Title: COL2A1, Collagen alpha-1(II) chain in Homo sapiens [P02458] (entries 1 to 150 of 301)

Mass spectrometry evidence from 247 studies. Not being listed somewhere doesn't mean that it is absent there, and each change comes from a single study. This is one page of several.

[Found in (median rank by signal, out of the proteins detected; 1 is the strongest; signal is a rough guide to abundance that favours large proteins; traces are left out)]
- NP/inner annulus fibrosus: rank 4 of 990 (1 study)
- inner annulus fibrosus: rank 4 of 970 (1 study)
- articular cartilage middle zone: rank 4 of 110 (1 study)
- outer annulus fibrosus: rank 15 of 1500 (1 study)
- articular cartilage deep zone: rank 5 of 99 (1 study)
- vertebral bone: rank 12 of 360 (1 study)
- articular cartilage superficial zone: rank 7 of 120 (1 study)
- cartilage: rank 18 of 620 (1 study)
- nucleus pulposus: rank 17 of 450 (2 studies, 4 to 30)
- 3D bone model: rank 68 of 3300 (1 study)
- articular cartilage: rank 33 of 630 (3 studies, 1 to 43)
- dentin: rank 18 of 120 (1 study)
- gingiva: rank 64 of 1400 (1 study)
- intervertebral disc: rank 54 of 750 (2 studies, 1 to 110)
- annulus fibrosus: rank 24 of 100 (1 study)
- fibroblastic foci: rank 140 of 2700 (1 study)
- stem cell-derived islets: rank 200 of 4700 (1 study)
- epiretinal membrane: rank 100 of 1200 (1 study)
- ovarian tumor: rank 250 of 6400 (1 study)
- osteosarcoma cells: rank 280 of 7100 (1 study)
- Huh7 cells (Homo sapiens with SARS coronavirus): rank 280 of 6500 (1 study)
- cartilage chondrocytes: rank 210 of 3100 (1 study)
- midbrain organoids: rank 310 of 6300 (1 study)
- vertebra bone marrow: rank 310 of 5400 (1 study)
- articular chondrocytes: rank 410 of 7200 (1 study)
- thyroid gland: rank 410 of 4100 (2 studies, 140 to 680)
- iPSC-derived cardiac cells: rank 550 of 6800 (1 study)
- sonicate fluid: rank 380 of 2700 (1 study)
- subcutaneous adipose tissue: rank 500 of 4800 (2 studies, 160 to 840)
- diffuse intrinsic pontine glioma cells: rank 470 of 3800 (1 study)
- breast lobules: rank 250 of 900 (1 study)
- cardiac organoids: rank 610 of 5200 (2 studies, 490 to 740)
- small airway: rank 440 of 2600 (1 study)
- Huh7 cells (Homo sapiens with MERS coronavirus): rank 790 of 6900 (1 study)
- vitreous humor: rank 230 of 600 (4 studies, 64 to 290)
- amnion: rank 510 of 2100 (1 study)
- brainstem organoids: rank 660 of 3000 (1 study)
- craniopharyngioma: rank 880 of 5300 (1 study)
- IMR-90 cells: rank 1100 of 7500 (1 study)
- Huh7 cells: rank 1200 of 7900 (4 studies, 170 to 3800)
- aqueous humor: rank 380 of 780 (5 studies, 310 to 470)
- iPSC-derived cardiomyocytes: rank 1100 of 6300 (4 studies, 930 to 1500)
- embryoid bodies: rank 1200 of 7200 (1 study)
- heart: rank 840 of 3600 (2 studies, 75 to 1600)
- Huh7 cells (Homo sapiens with Severe acute respiratory syndrome coronavirus 2): rank 1100 of 5900 (2 studies, 470 to 1700)
- testis: rank 650 of 2000 (1 study)
- blood serum: rank 310 of 450 (1 study)
- amniotic fluid: rank 660 of 1800 (1 study)
- kidney organoids: rank 1000 of 3800 (2 studies, 970 to 1000)
- urine: rank 820 of 2500 (2 studies, 460 to 1200)
- cerebral organoids: rank 1400 of 6800 (5 studies, 1200 to 3100)
- ovarian carcinoma: rank 1100 of 4400 (1 study)
- melanoma: rank 1500 of 7300 (1 study)
- OV81.2 cells: rank 1500 of 7200 (1 study)
- prostate: rank 880 of 2500 (1 study)
- HFFF-TERT fibroblasts (Homo sapiens with human cytomegalovirus): rank 1600 of 7300 (1 study)
- intervertebral disc (Homo sapiens with Mycobacterium tuberculosis): rank 690 of 1400 (1 study)
- colon: rank 1500 of 5600 (2 studies, 200 to 2700)
- 293T cells (Homo sapiens with Severe acute respiratory syndrome coronavirus 2): rank 1700 of 7600 (1 study)
- 293T cells: rank 1700 of 7600 (1 study)
- dermal fibroblasts: rank 1500 of 5900 (5 studies, 280 to 3400)
- carotid atherosclerotic plaque: rank 1400 of 4400 (1 study)
- alveolar type 2 epithelial cells: rank 1100 of 2600 (1 study)
- Ishikawa cells: rank 1800 of 6800 (1 study)
- HFFF-TERT fibroblasts (Homo sapiens with Human betaherpesvirus 5): rank 1800 of 6200 (1 study)
- lung tumor: rank 1800 of 5300 (2 studies, 1000 to 2500)
- skin fibroblasts: rank 1600 of 4500 (3 studies, 120 to 2400)
- synovial membrane: rank 2000 of 7000 (1 study)
- fibroblasts: rank 2200 of 7300 (3 studies, 760 to 4300)
- fibroblasts (Homo sapiens with Murine respirovirus): rank 2200 of 7300 (1 study)
- choroid plexus organoids: rank 2100 of 6300 (1 study)
- soleus muscle: rank 2000 of 5800 (1 study)
- breast: rank 1200 of 1900 (3 studies, 98 to 3800)
- white matter: rank 1700 of 4000 (2 studies, 350 to 3000)
- HFFF-TERT fibroblasts: rank 2200 of 6900 (2 studies, 2000 to 2400)
- iPSC-derived macrophages: rank 2600 of 9100 (1 study)
- HEL cells: rank 2000 of 5500 (1 study)
- CD4+CCR6+ T cells: rank 1900 of 5000 (1 study)
- epithelium overlying fibroblastic foci: rank 1400 of 2500 (1 study)
- B-ALL cells: rank 1200 of 1800 (1 study)
- neural stem cells: rank 2500 of 8400 (2 studies, 2100 to 3000)
- OV231 cells: rank 2400 of 7200 (1 study)
- pelvis bone marrow: rank 2100 of 5500 (1 study)
- MO3.13 cells: rank 1300 of 2000 (3 studies, 990 to 1900)
- SGBS preadipocytes: rank 1500 of 2600 (1 study)
- iris: rank 1500 of 2800 (1 study)
- iPSC-derived midbrain progenitor cells: rank 2400 of 6700 (1 study)
- KCNR cells: rank 2800 of 8700 (1 study)
- MAST109 cells: rank 2800 of 8700 (1 study)
- metastatic pancreatic ductal adenocarcinoma tumor: rank 2500 of 7000 (1 study)
- skull: rank 1900 of 4200 (2 studies, 960 to 2900)
- hepatic stellate cells: rank 2400 of 6400 (1 study)
- iPSC-derived myoblasts: rank 2300 of 5700 (1 study)
- embryonic stem cells: rank 2900 of 9000 (1 study)
- stem cell-derived cardiomyocyte aggregates: rank 2000 of 4000 (1 study)
- skull bone marrow: rank 2100 of 4300 (1 study)
- meibomian gland carcinoma cells: rank 2000 of 3800 (1 study)
- cardiac microtissue: rank 1800 of 3300 (1 study)
- myotubes: rank 2300 of 4800 (1 study)
- tumor: rank 2600 of 6200 (1 study)
- vertebra: rank 2500 of 5700 (1 study)
- iPSC-derived cardioids: rank 2300 of 4600 (1 study)
- HFFF-TERT fibroblasts (Homo sapiens with Vaccinia virus): rank 2900 of 6900 (2 studies, 2700 to 3000)
- neural stem cell spheroids: rank 1800 of 2600 (1 study)
- PEO1 cells: rank 2800 of 6300 (1 study)
- TIG-3 cells: rank 2900 of 6700 (1 study)
- heart left ventricle: rank 3000 of 6800 (2 studies, 450 to 5500)
- Caco-2 cells: rank 3100 of 7400 (1 study)
- MRC-5 cells: rank 2200 of 3500 (1 study)
- Caco-2 cells (Homo sapiens with Severe acute respiratory syndrome coronavirus 2): rank 3200 of 7400 (1 study)
- OE19 cells: rank 2100 of 3200 (1 study)
- cardiac fibroblasts: rank 2300 of 3900 (1 study)
- OVCAR-3 cells: rank 3200 of 7300 (1 study)
- brown adipocytes: rank 2100 of 3100 (1 study)
- Ewing sarcoma cells: rank 3200 of 7300 (1 study)
- honeycomb cyst airway: rank 2300 of 3500 (1 study)
- BJ-5ta cells: rank 3100 of 6400 (1 study)
- iPSC-derived astrocytes (Homo sapiens with JC polyomavirus): rank 3400 of 7600 (1 study)
- head and neck squamous cell carcinoma tumor: rank 3700 of 9200 (1 study)
- differentiated neural progenitor cells: rank 3000 of 5900 (1 study)
- foreskin fibroblasts: rank 3300 of 7200 (1 study)
- placenta barrier model: rank 3400 of 7000 (1 study)
- KBM-7 cells: rank 3500 of 7500 (1 study)
- HFF-1 cells: rank 3300 of 6500 (2 studies, 2500 to 4000)
- peripheral blood AML blasts: rank 3000 of 5500 (1 study)
- pancreatic duct-like organoids: rank 2900 of 5200 (2 studies)
- Mast97 cells: rank 3800 of 8700 (1 study)
- peripheral blood leukemia cells: rank 3100 of 5700 (2 studies, 2400 to 3800)
- TT cells: rank 3700 of 8100 (1 study)
- hESC-derived organoids: rank 3600 of 7200 (1 study)
- Kasumi-1 cells: rank 2800 of 4200 (1 study)
- liver spheroids: rank 3400 of 5900 (1 study)
- HAP1 cells: rank 3900 of 7800 (4 studies, 3100 to 5800)
- OVCAR-8 cells: rank 3600 of 6600 (1 study)
- cancer-associated fibroblasts: rank 3700 of 6700 (2 studies, 3400 to 4100)
- lung: rank 4900 of 9800 (2 studies, 4700 to 5100)
- MV4-11 cells: rank 3700 of 5500 (2 studies, 2800 to 4500)
- endothelial colony forming cells: rank 4500 of 8300 (1 study)
- Calu-3 cells (Homo sapiens with Severe acute respiratory syndrome coronavirus 2): rank 4300 of 7400 (1 study)
- liver metastasis: rank 4200 of 7000 (1 study)
- HFFF2 cells: rank 4100 of 6700 (1 study)
- synovial fibroblasts: rank 4000 of 6000 (1 study)
- Calu-3 cells: rank 4400 of 7400 (1 study)
- SW620 cells: rank 4400 of 7200 (1 study)
- BT-549 cells: rank 4400 of 7000 (3 studies, 2500 to 4700)
- bone marrow mesenchymal stromal cells: rank 4100 of 5800 (1 study)
- D283 Med cells: rank 5200 of 9600 (1 study)
- iPSC-derived dopaminergic neurons: rank 5100 of 8800 (1 study)
- SH-SY5Y cells: rank 5000 of 8600 (2 studies, 4200 to 5800)
- HEK293 cells: rank 5200 of 8900 (2 studies, 4600 to 5900)